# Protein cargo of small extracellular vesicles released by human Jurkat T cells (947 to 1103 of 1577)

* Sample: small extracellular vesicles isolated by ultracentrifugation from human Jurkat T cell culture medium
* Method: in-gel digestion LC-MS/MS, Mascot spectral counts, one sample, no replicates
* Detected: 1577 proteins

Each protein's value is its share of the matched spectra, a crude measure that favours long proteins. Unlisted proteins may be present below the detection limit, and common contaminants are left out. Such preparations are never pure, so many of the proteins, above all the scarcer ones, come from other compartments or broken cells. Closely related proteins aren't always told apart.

THOC7 (THO complex subunit 7) [Q6I9Y2]: 0.014%, annotated in: cytoplasm and nucleus; ACTR3 (Actin-related protein 3) [P61158]: 0.014%, annotated in: cytoplasm and cytoskeleton; IPO5 (Importin-5) [O00410]: 0.014%, annotated in: cytoplasm and nucleus; PLRG1 (Pleiotropic regulator 1) [O43660]: 0.014%, annotated in: nucleus; ANXA2P2 (Putative annexin A2-like protein) [A6NMY6]: 0.014%, annotated in: secreted and extracellular space; STRBP (Spermatid perinuclear RNA-binding protein) [Q96SI9]: 0.014%, annotated in: cytoplasm; SMARCC2 (SWI/SNF complex subunit SMARCC2) [Q8TAQ2]: 0.014%, annotated in: nucleus; SRSF4 (Serine/arginine-rich splicing factor 4) [Q08170]: 0.014%, annotated in: nucleus; UPF1 (Regulator of nonsense transcripts 1) [Q92900]: 0.014%, annotated in: cytoplasm and p-body; SRP14 (Signal recognition particle 14 kDa protein) [P37108]: 0.014%, annotated in: cytoplasm; HNRNPM (Heterogeneous nuclear ribonucleoprotein M) [P52272]: 0.014%, annotated in: nucleus and nucleolus; NUP93 (Nuclear pore complex protein Nup93) [Q8N1F7]: 0.014%, annotated in: nucleus and nuclear pore complex; POLR1A (DNA-directed RNA polymerase I subunit RPA1) [O95602]: 0.014%, annotated in: nucleus and nucleolus; ADSS2 (Adenylosuccinate synthetase isozyme 2) [P30520]: 0.014%, annotated in: cytoplasm and mitochondrion; RPS10 (Small ribosomal subunit protein eS10) [P46783]: 0.014%, annotated in: cytoplasm and nucleus; CHAF1B (Chromatin assembly factor 1 subunit B) [Q13112]: 0.014%, annotated in: nucleus and cytoplasm; OXCT1 (Succinyl-CoA:3-ketoacid coenzyme A transferase 1, mitochondrial) [P55809]: 0.014%, annotated in: mitochondrion; QTRT1 (Queuine tRNA-ribosyltransferase catalytic subunit 1) [Q9BXR0]: 0.014%, annotated in: cytoplasm and mitochondrion; ELP3 (Elongator complex protein 3) [Q9H9T3]: 0.012%, annotated in: cytoplasm and nucleus; FBL (rRNA 2'-O-methyltransferase fibrillarin) [P22087]: 0.012%, annotated in: nucleus and nucleolus; ATP6V1B1 (V-type proton ATPase subunit B, kidney isoform) [P15313]: 0.012%, annotated in: apical cell membrane and basolateral cell membrane; ARHGAP45 (Rho GTPase-activating protein 45) [Q92619]: 0.012%, annotated in: cytoplasm and cell projection; CDC42 (Cell division control protein 42 homolog) [P60953]: 0.012%, annotated in: cell membrane and cytoplasm; PREP (Prolyl endopeptidase) [P48147]: 0.012%, annotated in: cytoplasm; PRKCA (Protein kinase C alpha type) [P17252]: 0.012%, annotated in: cytoplasm and cell membrane; TYMS (Thymidylate synthase) [P04818]: 0.012%, annotated in: nucleus and cytoplasm; MYL9 (Myosin regulatory light polypeptide 9) [P24844]: 0.012%, annotated in: cytoplasm and cytoskeleton; RAB5B (Ras-related protein Rab-5B) [P61020]: 0.012%, annotated in: cell membrane and early endosome membrane; RPL3L (Ribosomal protein uL3-like) [Q92901]: 0.012%.
MYO15A (Unconventional myosin-XV) [Q9UKN7]: 0.012%, annotated in: cell projection and stereocilium; TNPO3 (Transportin-3) [Q9Y5L0]: 0.012%, annotated in: nucleus and cytoplasm; RPS28 (Small ribosomal subunit protein eS28) [P62857]: 0.012%, annotated in: cytoplasm and cytosol; TNFAIP3 (Tumor necrosis factor alpha-induced protein 3) [P21580]: 0.012%, annotated in: cytoplasm and nucleus; PLAA (Phospholipase A-2-activating protein) [Q9Y263]: 0.012%, annotated in: nucleus and cytoplasm; ARCN1 (Coatomer subunit delta) [P48444]: 0.012%, annotated in: cytoplasm and Golgi; DUT (Deoxyuridine 5'-triphosphate nucleotidohydrolase, mitochondrial) [P33316]: 0.012%, annotated in: nucleus and mitochondrion; ADRM1 (Proteasomal ubiquitin receptor ADRM1) [Q16186]: 0.012%, annotated in: cytoplasm and nucleus; HNRNPA3 (Heterogeneous nuclear ribonucleoprotein A3) [P51991]: 0.012%, annotated in: nucleus; CXCR4 (C-X-C chemokine receptor type 4) [P61073]: 0.012%, annotated in: cell membrane and cell junction; SCAMP1 (Secretory carrier-associated membrane protein 1) [O15126]: 0.012%, annotated in: Golgi and recycling endosome membrane; ZZEF1 (Zinc finger ZZ-type and EF-hand domain-containing protein 1) [O43149]: 0.012%; PIPSL (Putative PIP5K1A and PSMD4-like protein) [A2A3N6]: 0.012%, annotated in: cytoplasm; CTNNA1 (Catenin alpha-1) [P35221]: 0.012%, annotated in: cytoplasm and cytoskeleton; WDR44 (WD repeat-containing protein 44) [Q5JSH3]: 0.012%, annotated in: cytoplasm and cytosol; ACAP1 (Arf-GAP with coiled-coil, ANK repeat and PH domain-containing protein 1) [Q15027]: 0.012%, annotated in: recycling endosome membrane; UBE4A (Ubiquitin conjugation factor E4 A) [Q14139]: 0.012%, annotated in: cytoplasm; XPO5 (Exportin-5) [Q9HAV4]: 0.012%, annotated in: nucleus and cytoplasm; RRAS2 (Ras-related protein R-Ras2) [P62070]: 0.012%, annotated in: cell membrane and Golgi; VPS45 (Vacuolar protein sorting-associated protein 45) [Q9NRW7]: 0.012%, annotated in: Golgi and endosome membrane; NARS1 (Asparagine--tRNA ligase, cytoplasmic) [O43776]: 0.012%, annotated in: cytoplasm; DCTN5 (Dynactin subunit 5) [Q9BTE1]: 0.012%, annotated in: cytoplasm and cytoskeleton; EIF6 (Eukaryotic translation initiation factor 6) [P56537]: 0.012%, annotated in: cytoplasm and nucleus; SKAP1 (Src kinase-associated phosphoprotein 1) [Q86WV1]: 0.012%, annotated in: cytoplasm and nucleus; CCAR1 (Cell division cycle and apoptosis regulator protein 1) [Q8IX12]: 0.012%, annotated in: cytoplasm and perinuclear region; CPSF7 (Cleavage and polyadenylation specificity factor subunit 7) [Q8N684]: 0.012%, annotated in: nucleus and cytoplasm; ETFB (Electron transfer flavoprotein subunit beta) [P38117]: 0.012%, annotated in: mitochondrion; ANKHD1 (Ankyrin repeat and KH domain-containing protein 1) [Q8IWZ3]: 0.012%, annotated in: cytoplasm; TMSB4X (Thymosin beta-4) [P62328]: 0.012%, annotated in: cytoplasm and cytoskeleton.
EIF2A (Eukaryotic translation initiation factor 2A) [Q9BY44]: 0.012%; CLEC11A (C-type lectin domain family 11 member A) [Q9Y240]: 0.012%, annotated in: cytoplasm and secreted; PRPF4 (U4/U6 small nuclear ribonucleoprotein Prp4) [O43172]: 0.012%, annotated in: nucleus; JAM3 (Junctional adhesion molecule C) [Q9BX67]: 0.012%, annotated in: cell membrane and cell junction; MEMO1 (Protein MEMO1) [Q9Y316]: 0.012%; COPS8 (COP9 signalosome complex subunit 8) [Q99627]: 0.012%, annotated in: cytoplasm and nucleus; GNG2 (Guanine nucleotide-binding protein G(I)/G(S)/G(O) subunit gamma-2) [P59768]: 0.012%, annotated in: cell membrane; MAPRE1 (Microtubule-associated protein RP/EB family member 1) [Q15691]: 0.012%, annotated in: cytoplasm and cytoskeleton; USP5 (Ubiquitin carboxyl-terminal hydrolase 5) [P45974]: 0.012%, annotated in: cytoplasm and stress granule; PSMD8 (26S proteasome non-ATPase regulatory subunit 8) [P48556]: 0.012%; DSG3 (Desmoglein-3) [P32926]: 0.012%, annotated in: cell membrane and cell junction; POP4 (Ribonuclease P protein subunit p29) [O95707]: 0.012%, annotated in: nucleus and nucleolus; SF3B4 (Splicing factor 3B subunit 4) [Q15427]: 0.012%, annotated in: nucleus; UBA6 (Ubiquitin-like modifier-activating enzyme 6) [A0AVT1]: 0.012%; NEK9 (Serine/threonine-protein kinase Nek9) [Q8TD19]: 0.012%, annotated in: cytoplasm and nucleus; PTBP1 (Polypyrimidine tract-binding protein 1) [P26599]: 0.012%, annotated in: nucleus; PRKAG1 (5'-AMP-activated protein kinase subunit gamma-1) [P54619]: 0.012%; ST13P4 (Putative protein FAM10A4) [Q8IZP2]: 0.012%, annotated in: cytoplasm; UBASH3A (Ubiquitin-associated and SH3 domain-containing protein A) [P57075]: 0.012%, annotated in: cytoplasm and nucleus; COPS2 (COP9 signalosome complex subunit 2) [P61201]: 0.012%, annotated in: cytoplasm and nucleus; PHF3 (PHD finger protein 3) [Q92576]: 0.012%; IPO11 (Importin-11) [Q9UI26]: 0.012%, annotated in: cytoplasm and nucleus; CSNK2A2 (Casein kinase II subunit alpha') [P19784]: 0.012%, annotated in: nucleus and cytoplasm; TAOK3 (Serine/threonine-protein kinase TAO3) [Q9H2K8]: 0.012%, annotated in: cytoplasm and cell membrane; EEF1B2 (Elongation factor 1-beta) [P24534]: 0.012%; NAP1L1 (Nucleosome assembly protein 1-like 1) [P55209]: 0.012%, annotated in: nucleus and melanosome; ARPC1B (Actin-related protein 2/3 complex subunit 1B) [O15143]: 0.012%, annotated in: cytoplasm and cytoskeleton; PSME2 (Proteasome activator complex subunit 2) [Q9UL46]: 0.012%; DCPS (m7GpppX diphosphatase) [Q96C86]: 0.012%, annotated in: cytoplasm and nucleus.
RRP9 (U3 small nucleolar RNA-interacting protein 2) [O43818]: 0.012%, annotated in: nucleus and nucleolus; DDX24 (ATP-dependent RNA helicase DDX24) [Q9GZR7]: 0.012%, annotated in: cytoplasm and nucleus; PPIP5K2 (Inositol hexakisphosphate and diphosphoinositol-pentakisphosphate kinase 2) [O43314]: 0.012%, annotated in: cytoplasm and cytosol; AKR1A1 (Aldo-keto reductase family 1 member A1) [P14550]: 0.012%, annotated in: cytoplasm and cytosol; DCTN4 (Dynactin subunit 4) [Q9UJW0]: 0.012%, annotated in: cytoplasm and cytoskeleton; COPS7B (COP9 signalosome complex subunit 7b) [Q9H9Q2]: 0.012%, annotated in: cytoplasm and nucleus; DNAJA1 (DnaJ homolog subfamily A member 1) [P31689]: 0.012%, annotated in: membrane and cytoplasm; POLB (DNA polymerase beta) [P06746]: 0.012%, annotated in: nucleus and cytoplasm; CUL2 (Cullin-2) [Q13617]: 0.012%, annotated in: nucleus; AHCYL1 (S-adenosylhomocysteine hydrolase-like protein 1) [O43865]: 0.012%, annotated in: endoplasmic reticulum and cytoplasm; AHCYL2 (Adenosylhomocysteinase 3) [Q96HN2]: 0.012%, annotated in: cytoplasm and microsome; MDC1 (Mediator of DNA damage checkpoint protein 1) [Q14676]: 0.012%, annotated in: nucleus and chromosome; EHD4 (EH domain-containing protein 4) [Q9H223]: 0.012%, annotated in: early endosome membrane and recycling endosome membrane; MAP2K1 (Dual specificity mitogen-activated protein kinase kinase 1) [Q02750]: 0.012%, annotated in: cytoplasm and cytoskeleton; RB1 (Retinoblastoma-associated protein) [P06400]: 0.012%, annotated in: nucleus and cytoplasm; CAND2 (Cullin-associated NEDD8-dissociated protein 2) [O75155]: 0.012%, annotated in: nucleus; GFUS (GDP-L-fucose synthase) [Q13630]: 0.012%; ARHGDIA (Rho GDP-dissociation inhibitor 1) [P52565]: 0.012%, annotated in: cytoplasm; ELAC2 (Zinc phosphodiesterase ELAC protein 2) [Q9BQ52]: 0.012%, annotated in: mitochondrion and nucleus; ARID1A (AT-rich interactive domain-containing protein 1A) [O14497]: 0.012%, annotated in: nucleus; PPIAL4E (Peptidyl-prolyl cis-trans isomerase A-like 4E) [A0A075B759]: 0.012%, annotated in: cytoplasm; PPIH (Peptidyl-prolyl cis-trans isomerase H) [O43447]: 0.012%, annotated in: nucleus and cytoplasm; GLIPR2 (Golgi-associated plant pathogenesis-related protein 1) [Q9H4G4]: 0.012%, annotated in: Golgi; TUBG2 (Tubulin gamma-2 chain) [Q9NRH3]: 0.012%, annotated in: cytoplasm and cytoskeleton; CPS1 (Carbamoyl-phosphate synthase [ammonia], mitochondrial) [P31327]: 0.012%, annotated in: mitochondrion and nucleus; KYAT3 (Kynurenine--oxoglutarate transaminase 3) [Q6YP21]: 0.012%; NUDT21 (Cleavage and polyadenylation specificity factor subunit 5) [O43809]: 0.011%, annotated in: nucleus and cytoplasm; WNK1 (Serine/threonine-protein kinase WNK1) [Q9H4A3]: 0.011%, annotated in: cytoplasm and nucleus; RPL35 (Large ribosomal subunit protein uL29) [P42766]: 0.011%, annotated in: cytoplasm.
BOLA2 (BolA-like protein 2) [Q9H3K6]: 0.011%, annotated in: cytoplasm and nucleus; SNW1 (SNW domain-containing protein 1) [Q13573]: 0.011%, annotated in: nucleus; APEX1 (DNA repair nuclease/redox regulator APEX1) [P27695]: 0.011%, annotated in: nucleus and nucleolus; PPA1 (Inorganic pyrophosphatase) [Q15181]: 0.011%, annotated in: cytoplasm; TRBC2 (T cell receptor beta constant 2) [A0A5B9]: 0.011%, annotated in: cell membrane; UNC13D (Protein unc-13 homolog D) [Q70J99]: 0.011%, annotated in: cytoplasm and membrane; DDX23 (Probable ATP-dependent RNA helicase DDX23) [Q9BUQ8]: 0.011%, annotated in: nucleus and chromosome; PIP5K1A (Phosphatidylinositol 4-phosphate 5-kinase type-1 alpha) [Q99755]: 0.011%, annotated in: cell membrane and cytoplasm; RBX1 (E3 ubiquitin-protein ligase RBX1) [P62877]: 0.011%, annotated in: cytoplasm and nucleus; PPP2R2C (Serine/threonine-protein phosphatase 2A 55 kDa regulatory subunit B gamma isoform) [Q9Y2T4]: 0.011%; PPP1CC (Serine/threonine-protein phosphatase PP1-gamma catalytic subunit) [P36873]: 0.011%, annotated in: cytoplasm and nucleus; RPL36AL (Ribosomal protein eL42-like) [Q969Q0]: 0.011%, annotated in: cytoplasm; RPL10L (Ribosomal protein uL16-like) [Q96L21]: 0.011%, annotated in: cytoplasm; PPIF (Peptidyl-prolyl cis-trans isomerase F, mitochondrial) [P30405]: 0.011%, annotated in: mitochondrion; HIF1AN (Hypoxia-inducible factor 1-alpha inhibitor) [Q9NWT6]: 0.011%, annotated in: nucleus and cytoplasm; DDX39A (ATP-dependent RNA helicase DDX39A) [O00148]: 0.011%, annotated in: nucleus and cytoplasm; LDHAL6B (L-lactate dehydrogenase A-like 6B) [Q9BYZ2]: 0.011%; KLHL40 (Kelch-like protein 40) [Q2TBA0]: 0.011%, annotated in: cytoplasm and myofibril; SORD (Sorbitol dehydrogenase) [Q00796]: 0.011%, annotated in: mitochondrion and cell projection; RNF213 (E3 ubiquitin-protein ligase RNF213) [Q63HN8]: 0.011%, annotated in: cytoplasm and cytosol; AASDHPPT (L-aminoadipate-semialdehyde dehydrogenase-phosphopantetheinyl transferase) [Q9NRN7]: 0.011%, annotated in: cytoplasm and cytosol; SMCHD1 (Structural maintenance of chromosomes flexible hinge domain-containing protein 1) [A6NHR9]: 0.011%, annotated in: chromosome; PRPF3 (U4/U6 small nuclear ribonucleoprotein Prp3) [O43395]: 0.011%, annotated in: nucleus; GOT1 (Aspartate aminotransferase, cytoplasmic) [P17174]: 0.011%, annotated in: cytoplasm; CARM1 (Histone-arginine methyltransferase CARM1) [Q86X55]: 0.011%, annotated in: nucleus and cytoplasm; DCTN3 (Dynactin subunit 3) [O75935]: 0.011%, annotated in: cytoplasm and cytoskeleton; PIK3R1 (Phosphatidylinositol 3-kinase regulatory subunit alpha) [P27986]: 0.011%; NAA10 (N-alpha-acetyltransferase 10) [P41227]: 0.011%, annotated in: cytoplasm and nucleus; EIF4G1 (Eukaryotic translation initiation factor 4 gamma 1) [Q04637]: 0.011%, annotated in: cytoplasm and nucleus.
PRPF6 (Pre-mRNA-processing factor 6) [O94906]: 0.011%, annotated in: nucleus and nucleoplasm; SNRPA (U1 small nuclear ribonucleoprotein A) [P09012]: 0.011%, annotated in: nucleus; TRA2A (Transformer-2 protein homolog alpha) [Q13595]: 0.011%, annotated in: nucleus; TPM2 (Tropomyosin beta chain) [P07951]: 0.011%, annotated in: cytoplasm and cytoskeleton; DIP2A (Disco-interacting protein 2 homolog A) [Q14689]: 0.011%, annotated in: cell membrane and mitochondrion; SMG1 (Serine/threonine-protein kinase SMG1) [Q96Q15]: 0.011%, annotated in: nucleus and cytoplasm; EVL (Ena/VASP-like protein) [Q9UI08]: 0.011%, annotated in: cytoplasm and cytoskeleton; ESYT1 (Extended synaptotagmin-1) [Q9BSJ8]: 0.011%, annotated in: endoplasmic reticulum and cell membrane; FH (Fumarate hydratase, mitochondrial) [P07954]: 0.011%, annotated in: mitochondrion and cytoplasm; GAR1 (H/ACA ribonucleoprotein complex subunit 1) [Q9NY12]: 0.011%, annotated in: nucleus and nucleolus; PTPRCAP (Protein tyrosine phosphatase receptor type C-associated protein) [Q14761]: 0.011%, annotated in: membrane; DNAJC7 (DnaJ homolog subfamily C member 7) [Q99615]: 0.011%, annotated in: cytoplasm and nucleus.